MYOF – Myoferlin in Homo sapiens [Q9NZM1] (entries 1 to 275 of 1100)

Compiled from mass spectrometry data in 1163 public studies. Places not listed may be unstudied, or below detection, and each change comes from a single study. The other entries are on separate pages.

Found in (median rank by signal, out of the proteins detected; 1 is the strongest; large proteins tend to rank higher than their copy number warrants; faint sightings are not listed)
• proximal tubular epithelial cells — rank 5 of 6400 (1 study)
• cultured breast cell line — rank 10 of 6900 (1 study)
• fibroblasts (Homo sapiens with Human betaherpesvirus 5) — rank 10 of 6900 (1 study)
• SNU-C5 cells (Homo sapiens with Escherichia coli) — rank 13 of 9100 (1 study)
• ovarian clear cell carcinoma cells — rank 11 of 6100 (1 study)
• SNU-C5 cells — rank 13 of 8000 (1 study)
• mesangial cells — rank 14 of 6800 (1 study)
• MDA-MB-231-LM2 cells — rank 13 of 5600 (1 study)
• urothelial tumoroids — rank 12 of 3800 (1 study)
• cancer cell lines — rank 16 of 6600 (1 study)
• HaCaT cells (Homo sapiens with Human alphaherpesvirus 1) — rank 15 of 5800 (1 study)
• MCF7 and T47D cells — rank 17 of 7400 (1 study)
• fibroblasts (Homo sapiens with Murine respirovirus) — rank 18 of 7300 (1 study)
• cervical squamous cell carcinoma cells — rank 17 of 6300 (1 study)
• A549-hACE2 cells (Homo sapiens with Severe acute respiratory syndrome coronavirus 2) — rank 21 of 6700 (1 study)
• bladder cancer cell lines — rank 18 of 4900 (1 study)
• urothelial tumor cells — rank 16 of 3700 (1 study)
• HFFF-TERT fibroblasts (Homo sapiens with Vaccinia virus) — rank 22 of 6900 (2 studies, 21 to 23)
• VM-Cub-1 cells — rank 13 of 2400 (1 study)
• pleura — rank 20 of 5500 (1 study)
• A549-hACE2 cells — rank 23 of 6700 (1 study)
• NCI-H1568 cells — rank 25 of 7200 (1 study)
• internal thoracic artery endothelial cells — rank 17 of 3000 (1 study)
• placenta barrier model — rank 26 of 7000 (1 study)
• HFFF-TERT fibroblasts (Homo sapiens with Human betaherpesvirus 5) — rank 26 of 7000 (2 studies, 16 to 36)
• osteoblasts — rank 27 of 7100 (1 study)
• LM2 cells — rank 28 of 7400 (1 study)
• Tig120 fibroblasts — rank 20 of 3500 (1 study)
• HFFF-TERT fibroblasts — rank 28 of 6900 (2 studies, 27 to 30)
• SNU-423 cells — rank 31 of 6600 (1 study)
• kidney tubular epithelial cells — rank 37 of 9200 (1 study)
• A549 cells (Homo sapiens with Simian adenovirus Y25 with Severe acute respiratory syndrome coronavirus 2) — rank 31 of 6400 (1 study)
• SW1710 cells — rank 20 of 2500 (1 study)
• MRC-5 cells (Homo sapiens with Simian adenovirus Y25 with Severe acute respiratory syndrome coronavirus 2) — rank 31 of 5900 (1 study)
• HFFF2 cells — rank 35 of 6700 (1 study)
• Hs 766T cells — rank 22 of 2400 (2 studies, 14 to 29)
• A549 cells (Homo sapiens with Human adenovirus C serotype 5) — rank 33 of 5600 (1 study)
• N/TERT-1 keratinocytes — rank 37 of 6900 (1 study)
• myospheres — rank 23 of 2500 (1 study)
• RMG-1 cells — rank 24 of 2500 (1 study)
• valve interstitial cells — rank 43 of 7600 (1 study)
• 1BR3-hTERT cells — rank 43 of 7400 (1 study)
• HFF cells infected with parasites (Toxoplasma gondii with Homo sapiens) — rank 32 of 4000 (1 study)
• HFFF-TERT fibroblasts (Homo sapiens with human cytomegalovirus) — rank 40 of 5800 (1 study)
• KM12L4a cells — rank 40 of 5600 (1 study)
• NCI-H292 cells — rank 24 of 2000 (1 study)
• low-grade serous ovarian cancer cells — rank 33 of 3400 (1 study)
• MKN45 cells — rank 28 of 2400 (1 study)
• astrocytes (Homo sapiens with Severe acute respiratory syndrome coronavirus 2) — rank 45 of 5600 (1 study)
• hepatic stellate cells — rank 51 of 6400 (1 study)
• SU.86.86 cells — rank 59 of 7900 (1 study)
• low-grade serous ovarian carcinoma cell lines — rank 50 of 5500 (1 study)
• hepatocyte-like cells — rank 39 of 3300 (1 study)
• astrocytes (Homo sapiens with Human immunodeficiency virus 1 with Severe acute respiratory syndrome coronavirus 2) — rank 51 of 5600 (1 study)
• TIG-3 cells — rank 56 of 6700 (1 study)
• HCCLM3 cells — rank 55 of 5800 (1 study)
• giant cell tumor of bone cells — rank 61 of 7000 (1 study)
• AsPC-1 cells — rank 46 of 4000 (3 studies, 46 to 120)
• BT12 cells — rank 36 of 2400 (1 study)
• nasal mucosa — rank 47 of 4000 (1 study)
• HFFF2 cells (Homo sapiens with Human betaherpesvirus 5) — rank 63 of 6800 (1 study)
• fibroblasts (Homo sapiens with human cytomegalovirus) — rank 63 of 6600 (1 study)
• SGBS preadipocytes — rank 41 of 2600 (1 study)
• HBLAK cells — rank 40 of 2400 (1 study)
• HFF-1 cells (Homo sapiens with Human betaherpesvirus 5) — rank 59 of 5100 (1 study)
• Panc 10.05 cells — rank 63 of 5500 (1 study)
• bone marrow mesenchymal stem cells — rank 54 of 4000 (3 studies, 30 to 530)
• H292 cells — rank 35 of 1700 (1 study)
• synovial membrane — rank 72 of 7000 (1 study)
• meibomian gland carcinoma cells — rank 53 of 3800 (1 study)
• OKF6/TERT1 cells — rank 57 of 4100 (1 study)
• RERF-LC-KJ cells — rank 53 of 3300 (1 study)
• foreskin fibroblasts — rank 52 of 3000 (3 studies, 14 to 450)
• ABC-1 cells — rank 56 of 3300 (1 study)
• osteosarcoma cells — rank 84 of 7100 (1 study)
• bone marrow stromal stem cells — rank 61 of 3700 (1 study)
• hepatic progenitor cells — rank 61 of 3400 (1 study)
• GAMG cells — rank 88 of 7000 (2 studies, 48 to 130)
• 3D bone model — rank 61 of 3300 (1 study)
• UM-UC-3 cells — rank 68 of 4100 (2 studies, 26 to 110)
• hTERT RPE-1 cells — rank 90 of 7100 (3 studies, 18 to 450)
• WI-38 cells — rank 56 of 2500 (1 study)
• MDA-MB-468 cells — rank 88 of 6200 (4 studies, 15 to 740)
• SUIT-2.028 cells — rank 47 of 1700 (1 study)
• luminal progenitor cells — rank 87 of 5800 (1 study)
• CHLA-266 cells — rank 60 of 2700 (1 study)
• T24 cells — rank 87 of 5700 (3 studies, 14 to 470)
• A549 cells (Homo sapiens with Severe acute respiratory syndrome coronavirus 2) — rank 74 of 4100 (4 studies, 30 to 530)
• fibroblasts — rank 88 of 5700 (6 studies, 19 to 420)
• A-498 cells — rank 86 of 5300 (2 studies, 57 to 120)
• SW1990 cells — rank 99 of 7000 (1 study)
• craniopharyngioma — rank 74 of 3600 (1 study)
• coronary artery smooth muscle cells — rank 76 of 3600 (2 studies, 67 to 85)
• BJ-5ta cells — rank 100 of 6400 (1 study)
• HCA2 fibroblasts — rank 57 of 2000 (1 study)
• cancer-associated fibroblasts — rank 110 of 6700 (2 studies, 37 to 180)
• BxPC-3 cells — rank 77 of 3300 (3 studies, 77 to 160)
• HPAC cells — rank 66 of 2400 (3 studies, 52 to 76)
• PL45 cells — rank 68 of 2500 (1 study)
• PC-3 cells — rank 100 of 5800 (10 studies, middle half 86 to 480)
• pericytes — rank 110 of 6500 (1 study)
• A549 cells (Homo sapiens with Influenza A virus) — rank 120 of 7100 (4 studies, 77 to 710)
• pancreatic cancer cell lines — rank 83 of 3500 (1 study)
• bone marrow mesenchymal stromal cells — rank 98 of 4800 (2 studies, 59 to 140)
• brain microvascular endothelial cells — rank 99 of 4900 (5 studies, 69 to 330)
• CFPAC-1 cells — rank 66 of 2200 (2 studies, 63 to 70)
• dermal lymphatic endothelial cells — rank 98 of 4600 (1 study)
• MDA-MB-435 cells — rank 65 of 2000 (1 study)
• BT-549 cells — rank 120 of 5900 (4 studies, 19 to 300)
• BPH1 cells — rank 61 of 1600 (1 study)
• gastric cancer cell lines — rank 130 of 7500 (1 study)
• dermal fibroblasts — rank 120 of 5300 (10 studies, middle half 81 to 170)
• bile duct — rank 110 of 4600 (1 study)
• H226 cells — rank 89 of 3100 (1 study)
• A549 cells (Homo sapiens with Influenza B virus) — rank 120 of 5300 (1 study)
• bronchial epithelial cells (Homo sapiens with Severe acute respiratory syndrome coronavirus 2) — rank 120 of 5400 (1 study)
• THP-1 macrophages (Homo sapiens with Vaccinia virus) — rank 140 of 7200 (1 study)
• breast cell lines — rank 78 of 2300 (1 study)
• bronchial epithelial cells (Homo sapiens with Severe acute respiratory syndrome-related coronavirus) — rank 120 of 5400 (1 study)
• HSMM-C3 cells — rank 100 of 4100 (1 study)
• U251 cells — rank 120 of 5400 (3 studies, 110 to 860)
• DKFZ-BT40 cells — rank 120 of 5600 (1 study)
• SiHa cells (Homo sapiens with Human papillomavirus type 16) — rank 100 of 3900 (1 study)
• decidua — rank 73 of 1900 (1 study)
• iris — rank 89 of 2800 (1 study)
• 1321N1 cells — rank 180 of 11000 (1 study)
• GP2d cells — rank 140 of 6200 (1 study)
• JSQ-3 cells — rank 99 of 3300 (1 study)
• organotypic epidermis — rank 140 of 6700 (1 study)
• NCM460 cells — rank 64 of 1300 (1 study)
• OE33 cells — rank 120 of 4600 (2 studies, 33 to 200)
• tumor — rank 140 of 6200 (1 study)
• glioblastoma stem cells — rank 96 of 2900 (2 studies, 46 to 140)
• glioblastoma cells — rank 150 of 6800 (4 studies, 53 to 1500)
• HPAF-II cells — rank 92 of 2700 (3 studies, 54 to 120)
• endothelial cells — rank 92 of 2700 (2 studies, 18 to 160)
• BJ fibroblasts — rank 89 of 2500 (1 study)
• lung microvascular endothelial cells — rank 120 of 4600 (1 study)
• bronchial epithelial cells — rank 110 of 3700 (3 studies, 5 to 190)
• iPSC-derived astrocytes (Homo sapiens with JC polyomavirus) — rank 160 of 7600 (1 study)
• Hs 578T cells — rank 140 of 5600 (2 studies, 19 to 250)
• ovarian carcinoma — rank 120 of 4400 (1 study)
• OECM-1 cells — rank 150 of 6700 (1 study)
• SUIT-2 cells — rank 88 of 2300 (2 studies, 68 to 110)
• liver sinusoidal endothelial cells — rank 150 of 6800 (1 study)
• ES-2 cells — rank 130 of 4800 (1 study)
• macrophages — rank 110 of 3600 (2 studies, 100 to 120)
• MDA-MB-231 cells — rank 120 of 4200 (39 studies, middle half 60 to 360)
• HFE145 cells — rank 94 of 2400 (1 study)
• ACHN cells — rank 120 of 3400 (1 study)
• SCC61 cells — rank 120 of 3300 (1 study)
• skin fibroblasts — rank 130 of 3900 (8 studies, middle half 94 to 260)
• MKN cells — rank 97 of 2200 (1 study)
• pancreatic tumor — rank 180 of 7600 (3 studies, 82 to 490)
• pericytes (Homo sapiens with Human immunodeficiency virus 1 with Severe acute respiratory syndrome coronavirus 2) — rank 170 of 6500 (1 study)
• enteroids — rank 170 of 6300 (1 study)
• EA.hy926 cells — rank 190 of 7900 (2 studies, 160 to 210)
• RPTEC/TERT1 cells — rank 110 of 2700 (1 study)
• SF188 cells — rank 110 of 2800 (1 study)
• LS180 cells — rank 220 of 11000 (1 study)
• mitral valve — rank 120 of 3000 (1 study)
• HFF-1 cells — rank 150 of 4700 (4 studies, 33 to 270)
• gingival fibroblasts (Homo sapiens with Human alphaherpesvirus 1) — rank 160 of 5200 (1 study)
• HBEC3-KT cells — rank 150 of 4600 (1 study)
• U-87 MG cells — rank 160 of 5200 (4 studies, 100 to 490)
• Caco-2 cells (Homo sapiens with Severe acute respiratory syndrome coronavirus 2) — rank 160 of 5100 (4 studies, 83 to 630)
• metastatic tumor — rank 100 of 2100 (1 study)
• epithelium overlying fibroblastic foci — rank 110 of 2500 (1 study)
• iPSC-derived cardioids — rank 150 of 4600 (1 study)
• KYSE-270 cells — rank 210 of 8300 (1 study)
• pericytes (Homo sapiens with Severe acute respiratory syndrome coronavirus 2) — rank 190 of 6500 (1 study)
• brown adipocytes — rank 130 of 3100 (1 study)
• hCMEC/D3 cells — rank 170 of 5500 (2 studies, 3 to 340)
• podocytes — rank 120 of 2700 (2 studies, 110 to 140)
• hTERT-BJ-5ta fibroblasts — rank 120 of 2300 (1 study)
• nasal epithelium ALI culture (Homo sapiens with Severe acute respiratory syndrome coronavirus 2) — rank 160 of 4300 (1 study)
• iPSC-derived astrocytes — rank 200 of 6800 (4 studies, 48 to 900)
• iPSC-derived myoblasts — rank 180 of 5700 (1 study)
• mesenchymal stem cells — rank 170 of 4800 (4 studies, 44 to 400)
• honeycomb cyst airway — rank 150 of 3500 (1 study)
• DU145 cells — rank 200 of 6200 (2 studies, 62 to 330)
• trophectoderm stem cells — rank 140 of 3000 (1 study)
• Capan-2 cells — rank 120 of 2400 (3 studies, 73 to 130)
• SK-HEP-1 cells — rank 150 of 3600 (1 study)
• colorectal cancer organoids — rank 210 of 6200 (3 studies, 130 to 1000)
• nasal epithelium ALI culture — rank 170 of 4300 (1 study)
• mammary xenograft tumor (Homo sapiens with Mus musculus) — rank 240 of 8100 (1 study)
• pancreatic tumor epithelium — rank 150 of 3200 (1 study)
• RH36 cells — rank 170 of 4300 (1 study)
• SKOV3-IP1 cells — rank 210 of 6300 (1 study)
• temporal artery — rank 170 of 4200 (1 study)
• SCaBER cells — rank 200 of 5400 (1 study)
• AC16 cells (Homo sapiens with Severe acute respiratory syndrome coronavirus 2) — rank 180 of 4400 (1 study)
• SW480 and SW620 cells — rank 170 of 3700 (1 study)
• Calu-3 cells (Homo sapiens with Severe acute respiratory syndrome coronavirus 2) — rank 240 of 7400 (4 studies, 24 to 580)
• MRC-5 cells — rank 170 of 3500 (3 studies, 32 to 230)
• induced hepatocytes — rank 220 of 5900 (1 study)
• Panc-1 cells — rank 210 of 5300 (9 studies, middle half 100 to 410)
• A549 cells — rank 230 of 6200 (33 studies, middle half 78 to 400)
• LM3 cells — rank 220 of 5300 (1 study)
• bone marrow stromal cells — rank 160 of 2800 (2 studies, 47 to 270)
• intestinal epithelial cell monolayers — rank 230 of 5500 (1 study)
• ECRF24 cells — rank 180 of 3300 (1 study)
• A1847 cells — rank 210 of 4400 (1 study)
• skeletal muscle myotubes — rank 180 of 3400 (2 studies, 16 to 350)
• H441 cells — rank 270 of 7600 (3 studies, 240 to 390)
• endometrial stromal cells — rank 110 of 1300 (1 study)
• pancreatic tumor stroma — rank 140 of 1900 (1 study)
• RPE1 cells — rank 170 of 3000 (6 studies, 27 to 270)
• tumor pericytes — rank 240 of 5600 (1 study)
• C-28/I2 cells — rank 200 of 3800 (1 study)
• HPNE cells — rank 230 of 4900 (1 study)
• SUM159PT cells — rank 250 of 5600 (6 studies, 20 to 1300)
• NCI-H1650 cells — rank 200 of 3300 (1 study)
• PEO1 cells — rank 270 of 6300 (1 study)
• Calu-3 cells — rank 300 of 7400 (2 studies, 26 to 570)
• NCI-H838 cells — rank 200 of 3100 (1 study)
• H4 cells — rank 250 of 5100 (1 study)
• carotid atherosclerotic plaque — rank 190 of 3000 (2 studies, 53 to 330)
• synovial fibroblasts — rank 160 of 2200 (3 studies, 48 to 520)
• HLE-B3 cells — rank 240 of 4600 (1 study)
• pancreatic cancer cells — rank 280 of 6300 (3 studies, 280 to 1100)
• SCC13 cells — rank 240 of 4400 (1 study)
• dental pulp stem cells — rank 250 of 4400 (1 study)
• NCH82 cells — rank 200 of 2600 (1 study)
• LN-229 cells — rank 170 of 2000 (2 studies, 150 to 190)
• aortic smooth muscle cells — rank 280 of 5300 (1 study)
• cultured cancer cells — rank 360 of 8300 (1 study)
• MD55A3 cells — rank 350 of 7700 (1 study)
• SQ20B cells — rank 230 of 3200 (1 study)
• SK-N-SH cells (Homo sapiens with Severe acute respiratory syndrome coronavirus 2) — rank 270 of 4600 (1 study)
• H460 cells — rank 220 of 3000 (1 study)
• KM12 cells — rank 300 of 5500 (2 studies, 190 to 400)
• ovarian tumor — rank 350 of 7300 (3 studies, 260 to 1200)
• aortic endothelial cells — rank 320 of 6100 (2 studies, 74 to 560)
• pancreatic ductal adenocarcinoma xenograft (Homo sapiens with Mus musculus) — rank 220 of 2800 (1 study)
• pancreatic ductal adenocarcinoma cells — rank 160 of 1400 (1 study)
• MIA PaCa-2 cells — rank 300 of 5100 (13 studies, middle half 100 to 540)
• T47D cells — rank 290 of 4800 (7 studies, 18 to 1200)
• HaCaT cells — rank 200 of 2300 (10 studies, middle half 74 to 300)
• Hep3B2.1-7 cells — rank 340 of 6600 (1 study)
• testicular peritubular cells — rank 210 of 2600 (2 studies, 140 to 280)
• HFF-1 cells (Homo sapiens with Monkeypox virus) — rank 240 of 3000 (1 study)
• meningioma — rank 200 of 2100 (1 study)
• Caki-2 cells — rank 250 of 3300 (1 study)
• retinal pigment epithelium — rank 370 of 7100 (1 study)
• occipital artery — rank 280 of 4200 (1 study)
• lentoid bodies — rank 410 of 8700 (1 study)
• placental villi (Homo sapiens with Zika virus) — rank 250 of 3200 (1 study)
• dermal microvascular endothelial cells — rank 360 of 6700 (2 studies, 27 to 700)
• RD cells — rank 390 of 7700 (2 studies, 180 to 600)
• NCI-H2030 cells — rank 340 of 5600 (2 studies, 170 to 520)
• sonicate fluid — rank 240 of 2700 (1 study)
• HUVEC-CS cells — rank 360 of 5900 (1 study)
• ARPE-19 cells — rank 370 of 6600 (2 studies, 38 to 710)
• BT40 cells — rank 320 of 4600 (1 study)
• iPSC-derived cardiac cells — rank 400 of 6800 (1 study)
• prostate cancer cells — rank 400 of 7100 (3 studies, 69 to 6200)
• uterosacral ligament — rank 140 of 870 (1 study)
• CHME3 cells — rank 300 of 3800 (1 study)
• monocyte-derived macrophages — rank 280 of 3400 (11 studies, middle half 170 to 580)
• triple-negative breast cancer cells — rank 230 of 2300 (1 study)
• HCT116 cells — rank 360 of 5400 (32 studies, middle half 220 to 780)
• NCI-H1975 cells — rank 370 of 5500 (2 studies, 100 to 630)
• trophoblast stem cells — rank 360 of 5200 (2 studies, 27 to 690)
• A549-ACE2 cells — rank 380 of 5700 (3 studies, 62 to 1100)
• PC-3 and PC-3M cells — rank 260 of 2600 (1 study)
• umbilical vein endothelial cells — rank 320 of 4100 (6 studies, 140 to 600)
• adipose-derived stem cells — rank 280 of 3100 (1 study)
• placental villi — rank 290 of 3200 (1 study)
• MelJuSo cells — rank 360 of 5000 (2 studies, 140 to 580)
• chorionic villi — rank 170 of 1100 (2 studies, 120 to 220)
• lung tumor — rank 350 of 4700 (5 studies, 39 to 1100)
• A549-ACE2 cells (Homo sapiens with Severe acute respiratory syndrome-related coronavirus) — rank 380 of 5700 (1 study)
• JJN-3 cells — rank 470 of 8400 (1 study)